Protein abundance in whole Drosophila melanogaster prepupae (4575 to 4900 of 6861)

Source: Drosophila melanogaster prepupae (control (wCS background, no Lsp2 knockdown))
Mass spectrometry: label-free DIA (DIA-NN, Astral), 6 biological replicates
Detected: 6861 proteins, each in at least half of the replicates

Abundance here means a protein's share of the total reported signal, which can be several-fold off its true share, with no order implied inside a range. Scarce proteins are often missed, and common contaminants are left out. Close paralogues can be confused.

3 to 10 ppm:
141233_at (LD47264p); 65K (RRM domain-containing protein); AANATL4 (Arylalkylamine N-acetyltransferase-like 4); Adck1 (AarF domain-containing kinase 1); Aduk (Serine/threonine-protein kinase ULK3); Agps (Alkylglycerone-phosphate synthase); Alas (5-aminolevulinate synthase); Alg3 (Dolichyl-P-Man:Man5GlcNAc2-PP-dolichol alpha-1,3-mannosyltransferase Alg3); Alg9 (Alpha-1,2-mannosyltransferase Alg9); alpha-Est3 (Alpha-Esterase-3, isoform A); alpha-Est9 (Carboxylic ester hydrolase); anon-15Db (FI18040p1); anon-EST:Posey262 (SD22308p); anon-WO0118547.91 (SD04973p); Appl (Amyloid-beta-like protein); apt (Regulatory protein zeste); Arc2 (Activity-regulated cytoskeleton associated protein 2); Arip4 (Helicase ARIP4); Arl6IP1 (ADP-ribosylation factor-like protein 6-interacting protein 1); arr (Low-density lipoprotein receptor-related protein); Arr1 (Phosrestin-2); Art3 (Arginine methyltransferase 3, isoform B); Atg16 (Autophagy-related 16, isoform F); Atg5 (Autophagy protein 5); ATPW (Uncharacterized protein, isoform B); Atxn10 (Ataxin-10).
aus (Argus, isoform B); Axs (Anoctamin); B4 (B4, isoform A); BCAS2 (Pre-mRNA-splicing factor SPF27); BcDNA:AT13707 (Uncharacterized protein, isoform E); BcDNA:LD22087 (Uncharacterized protein, isoform C); BcDNA:RE63063 (GEO12576p1); BcDNA:RH68528 (RH68528p); beta3GalTII (Hexosyltransferase); bez (GH19047p); Blos1 (Biogenesis of lysosome-related organelles complex 1 subunit 1); bol (Protein boule); bonsai (Small ribosomal subunit protein uS15m); Bre1 (E3 ubiquitin-protein ligase Bre1); BRWD3 (BRWD3); Capa (Cardio acceleratory peptide 2b); Cdk9 (Cyclin-dependent kinase 9); Ced-12 (Ced-12); CG10214 (Probable oligoribonuclease); CG11935 (palmitoyl-protein hydrolase); CG11945 (FI03658p); CG12084 (Protein zer-1 homolog); CG12375 (Beta-lactamase-like protein 2 homolog); CG12432 (Uncharacterized protein, isoform C); CG12466 (MIP01391p); CG13013 (GH04692p).
CG13284-RB (MIP22165p); CG13372 (LD21943p); CG14100 (rRNA methyltransferase 3, mitochondrial); CG14308 (Uncharacterized protein, isoform C); CG14683 (Probable methyltransferase-like protein 15 homolog); CG15099 (Protein DOP1 homolog); CG15407 (FI02831p); CG2182 (Gametogenetin-binding protein 2-like); CG2691 (RRP12-like protein); CG32486 (Zinc finger TRAF-type-containing protein 1 homolog); CG42374 (SOSS complex subunit C homolog); CG6153 (PITH domain-containing protein CG6153); CG6596 (Major facilitator superfamily (MFS) profile domain-containing protein); CG7218 (Protein TAPT1 homolog); CG8135 (LMBR1 domain-containing protein 2 homolog); CG8414 (Polynucleotide 5'-hydroxyl-kinase NOL9); CG9231 (UPF0389 protein CG9231); CG9545 (LP11564p); CG9951 (Coiled-coil domain-containing protein 22 homolog); chk (Chaski, isoform A); Cirl (Latrophilin Cirl); Clamp (Transcription factor Clamp); Cln3 (Battenin); CNBP (CCHC-type zinc finger nucleic acid binding protein); Con (Connectin); Coq4 (Ubiquinone biosynthesis protein COQ4 homolog, mitochondrial).
Cpsf5 (Cleavage and polyadenylation specificity factor subunit 5); crhbp (IP18706p); cta (Guanine nucleotide-binding protein subunit alpha homolog); Ctu2 (Cytoplasmic tRNA 2-thiolation protein 2); Cyp12c1 (Probable cytochrome P450 12c1, mitochondrial); Cyp6a14 (Probable cytochrome P450 6a14); Dbp73D (Probable ATP-dependent RNA helicase Dbp73D); DENR (Density-regulated protein homolog); Dmc1 (Uncharacterized protein, isoform A); Dmel\CG10338 (FI20169p1); Dmel\CG10814 (LP01339p); Dmel\CG10914 (RE23670p); Dmel\CG11178 (LD19061p); Dmel\CG1142 (RE53401p); Dmel\CG1143 (Uncharacterized protein, isoform A); Dmel\CG1161 (Uncharacterized protein, isoform C); Dmel\CG11788 (Sister chromatid cohesion protein DCC1); Dmel\CG11807 (SD03973p); Dmel\CG12320 (Protein AAR2 homolog); Dmel\CG12746 (RE23632p); Dmel\CG1275 (Uncharacterized protein, isoform D); Dmel\CG13160 (FXNA-like protease); Dmel\CG13295 (RE27477p); Dmel\CG13671 (GH24192p); Dmel\CG13917 (GH15728p); Dmel\CG14120 (DNA/RNA non-specific endonuclease domain-containing protein).
Dmel\CG14130 (IP06473p); Dmel\CG14598 (RE40156p); Dmel\CG14615 (RE68036p); Dmel\CG14855 (Major facilitator superfamily (MFS) profile domain-containing protein); Dmel\CG14966 (RE68649p); Dmel\CG15414 (IP10807p); Dmel\CG15602 (IP09819p); Dmel\CG1572 (LD04844p); Dmel\CG17134 (RE02351p); Dmel\CG17233 (Uncharacterized protein, isoform F); Dmel\CG17260 (LD44813p); Dmel\CG17272 (Myosin-2 essential light chain); Dmel\CG17982 (FI06457p); Dmel\CG18180 (Peptidase S1 domain-containing protein); Dmel\CG18477 (LP15124p); Dmel\CG18542 (LD18367p); Dmel\CG18549 (UNC93-like protein MFSD11); Dmel\CG3008 (Serine/threonine-protein kinase RIO3); Dmel\CG31142 (GEO07715p1); Dmel\CG31221 (GH25289p); Dmel\CG31380 (CHK kinase-like domain-containing protein); Dmel\CG31663 (Uncharacterized protein, isoform B); Dmel\CG3198 (RH42690p); Dmel\CG32109 (RE60105p); Dmel\CG32536 (LD05272p); Dmel\CG33178 (glutathione transferase).
Dmel\CG34026 (GEO11136p1); Dmel\CG34195 (tRNA N(3)-methylcytidine methyltransferase); Dmel\CG3632 (Phosphatidylinositol-3-phosphate phosphatase); Dmel\CG3847 (LD24968p); Dmel\CG3862 (RCC1-like domain-containing protein); Dmel\CG3868 (Uncharacterized protein); Dmel\CG41378 (Uncharacterized protein, isoform C); Dmel\CG42329 (Nose resistant-to-fluoxetine protein N-terminal domain-containing protein); Dmel\CG42353 (GH03748p1); Dmel\CG4338 (18S rRNA aminocarboxypropyltransferase); Dmel\CG4554 (Uncharacterized protein); Dmel\CG4594 (Enoyl-CoA delta isomerase 1, mitochondrial); Dmel\CG4645 (Protein YIPF); Dmel\CG4653 (Peptidase S1 domain-containing protein); Dmel\CG4896 (Uncharacterized protein, isoform D); Dmel\CG5114 (GM02567p); Dmel\CG5611 (IP11341p); Dmel\CG5776 (LD25466p); Dmel\CG5916 (Growth hormone-regulated TBC protein 1); Dmel\CG6106 (allantoinase); Dmel\CG6283 (RE56633p); Dmel\CG6357 (Cathepsin propeptide inhibitor domain-containing protein); Dmel\CG6479 (Uncharacterized protein, isoform C); Dmel\CG6738 (N-acyl-aliphatic-L-amino acid amidohydrolase); Dmel\CG7049 (Sulfatase-modifying factor enzyme domain-containing protein); Dmel\CG7275 (DDB1- and CUL4-associated factor 13).
Dmel\CG7453 (Uncharacterized protein); Dmel\CG7974 (GM02612p); Dmel\CG8034 (Uncharacterized protein, isoform A); Dmel\CG8064 (GH01043p); Dmel\CG8323 (RE38146p); Dmel\CG8726 (PX domain-containing protein kinase-like protein); Dmel\CG9117 (Metallo-beta-lactamase domain-containing protein 1); Dmel\CG9171 (RE67001p); Dmel\CG9205 (LD10220p); Dmel\CG9265 (FI23927p1); Dmel\CG9356 (GH05665p); Dmel\CG9646 (FI21220p1); Dmel\CG9702 (Uncharacterized protein, isoform C); Dmel\CG9706 (Uncharacterized protein, isoform C); Dmel\CG9775 (RE74585p); dop (non-specific serine/threonine protein kinase); Dp (Transcription factor Dp); Dph1 (2-(3-amino-3-carboxypropyl)histidine synthase subunit 1); drongo (Drongo, isoform I); e(y)3 (Supporter of activation of yellow protein); ebo (Ellipsoid body open, isoform A); ECSIT (Evolutionarily conserved signaling intermediate in Toll pathway, mitochondrial); EG:171D11.2 (LD18126p); EG:8D8.4 (EG:8D8.4 protein); Eip93F (Ecdysone-induced protein 93F, isoform C); Elovl7 (Very long chain fatty acid elongase 7).
ENGase (mannosyl-glycoprotein endo-beta-N-acetylglucosaminidase); Eph (receptor protein-tyrosine kinase); et (Eye transformer, isoform C); FIG4 (FIG4 phosphoinositide 5-phosphatase); frc (UDP-sugar transporter UST74c); Fur2 (Furin 2, isoform I); G9a (G9a, isoform B); gas (carboxylesterase); Gas41 (YEATS domain-containing protein 4); GH05741 (Carboxylic ester hydrolase); GluRS-m (Nondiscriminating glutamyl-tRNA synthetase EARS2, mitochondrial); Grip84 (Gamma-tubulin complex component 2 homolog); Gtpbp2 (Uncharacterized protein, isoform B); gus (Protein gustavus); Gycalpha99B (Head-specific guanylate cyclase); H (Protein hairless); HDC06631 (Peptidase S1 domain-containing protein); His3.3A/His3.3B (Histone H3.3A); hrg (polynucleotide adenylyltransferase); Hsf (Heat shock factor, isoform D); Ino80 (Chromatin-remodeling ATPase INO80); Inx7 (Innexin inx7); Ipk2 (Kinase); Irbp18 (GEO08928p1); kar (Karmoisin, isoform B); kay (Transcription factor kayak, isoforms A/B/F).
kek5 (Kekkon 5, isoform A); kug (Fat-like cadherin-related tumor suppressor homolog); l(2)37Cd (Lethal (2) 37Cd); l(2)k01209 (Uridine kinase); l(3)80Fg (DnaJ homolog subfamily C member 16); l(3)87Df (Cytochrome c oxidase assembly protein COX20, mitochondrial); lgs (Protein BCL9 homolog); loqs (Protein Loquacious); lsn (Vacuolar-sorting protein SNF8); lt (Vacuolar protein sorting-associated protein 41 homolog); mad2 (Mitotic spindle assembly checkpoint protein MAD2A); MAGE (MAGE); MED20 (Mediator of RNA polymerase II transcription subunit 20); MED23 (Mediator of RNA polymerase II transcription subunit 23); MED27 (Mediator of RNA polymerase II transcription subunit 27); mei-P26 (Protein meiotic P26); Mer (Moesin/ezrin/radixin homolog 2); MFS18 (Major facilitator superfamily transporter 18); mib1 (E3 ubiquitin-protein ligase mind-bomb); mRpS16 (Small ribosomal subunit protein bS16m); mst (Protein misato); mtTFB2 (Dimethyladenosine transferase 2, mitochondrial); Mtx2 (LD33138p); Mvb12 (Multivesicular body subunit 12A); N (Neurogenic locus Notch protein); ncd (Protein claret segregational).
NdufAF1 (Complex I intermediate-associated protein 30, mitochondrial); Nelf-E (Negative elongation factor E); Nep3 (Neprilysin-3); Nepl18 (Neprilysin-like 18); Nhe2 (Sodium/hydrogen exchanger); Nin (Ninein, isoform G); Nirvana (Uncharacterized protein, isoform B); Nmnat (Nicotinamide-nucleotide adenylyltransferase); Noc3 (Nucleolar complex protein 3); Npc2h (GEO08227p1); Oatp58Dc (Solute carrier organic anion transporter family member); ORE-8 (GH20226p); oxt (Xylosyltransferase oxt); p38b (Mitogen-activated protein kinase p38b); Pabp2 (Polyadenylate-binding protein 2); Pal2 (Peptidyl-alpha-hydroxyglycine alpha-amidating lyase 2); PAN2 (PAN2-PAN3 deadenylation complex catalytic subunit PAN2); pch2 (LD24646p); Pcif1 (FI17508p1); PF1 (PHD finger protein 12); PGAP1 (GPI inositol-deacylase); PGRP-LC (Peptidoglycan-recognition protein LC); PhLP3 (Phosducin-like protein 3); PIG-M (GPI mannosyltransferase 1); Pih1D1 (PIH1 domain containing 1, isoform D); pio (GH04558p).
pn (EG:152A3.5 protein (Fbgn0003116); PolD1 (DNA polymerase delta catalytic subunit); Polr1D (DNA-directed RNA polymerases I and III subunit RPAC2); Polr2G (DNA-directed RNA polymerase II subunit RPB7); Prp16 (RNA helicase); psh (Serine protease persephone); Ptp4E (protein-tyrosine-phosphatase); Ptpmeg (Tyrosine-protein phosphatase); put (Serine/threonine-protein kinase receptor); qkr54B (Quaking related 54B, isoform E); Rab9 (small monomeric GTPase); Rbbp5 (Retinoblastoma-binding protein 5 homolog); Reg-5 (Rhythmically expressed gene 5 protein); Rgl (Ral guanine nucleotide dissociation stimulator-like, isoform E); rictor (FI03615p); Rnf11 (Uncharacterized protein, isoform B); Rnmt (mRNA cap guanine-N(7) methyltransferase); Rpp30 (GH06023p); Rpt4R (AT06668p); Rrp46 (FI06805p); SCCRO4 (DCN1-like protein 4); Sce (E3 ubiquitin-protein ligase RING1); Sema1a (Semaphorin 1a, isoform G); sev (Protein sevenless); Shark (Tyrosine-protein kinase Shark); SKIP (Shal K[+] channel interacting protein, isoform G).
SmF (Small nuclear ribonucleoprotein F); Smu1 (WD40 repeat-containing protein SMU1); SmydA-4 (SET and MYND domain containing, arthropod-specific, member 4, isoform A); Snx17 (LD15323p); Sox14 (Putative transcription factor SOX-14); sp3 (Spermathreecae, isoform D); Spf30 (Survival of motor neuron-related-splicing factor 30); spg (Sponge, isoform F); SPH198 (Uncharacterized protein, isoform A); SPH208 (Peptidase S1 domain-containing protein); Sr-CI (SR-CI); Srrm1 (Serine/arginine repetitive matrix protein 1); Ssl1 (General transcription factor IIH subunit); stau (Maternal effect protein staufen); Stlk (STE20-related kinase adapter protein stlk); Taf7 (Transcription initiation factor TFIID subunit 7); Tat (Tyrosine aminotransferase); Tdc1 (FI02861p); Tdp1 (Tyrosyl-DNA phosphodiesterase 1); TfIIA-L (Transcription initiation factor IIA subunit 1); Tmem186 (Transmembrane protein 186); Tmem43 (Transmembrane protein 43 homolog); Tollo (Toll-like receptor Tollo); Top3alpha (DNA topoisomerase 3-alpha); tou (Toutatis, isoform F); Traf6 (GH01161p).
TrpRS-m (tryptophan--tRNA ligase); TrxT (GEO13083p1); Tsp42Ea (Tetraspanin); Tsp66E (Tetraspanin); TwdlH (RE63573p); Ube3a (HECT-type E3 ubiquitin transferase); Ugt305A1 (UDP-glycosyltransferase family 305 member A1, isoform A); Upf2 (RE04053p); vls (Protein valois); Vps13B (Vacuolar protein sorting 13B, isoform A); Vps16B (Vacuolar protein sorting-associated protein 16B); Vps39 (Vacuolar protein sorting-associated protein 39 homolog); Wdr92 (Dynein axonemal assembly factor 10); Ypel (Protein yippee-like).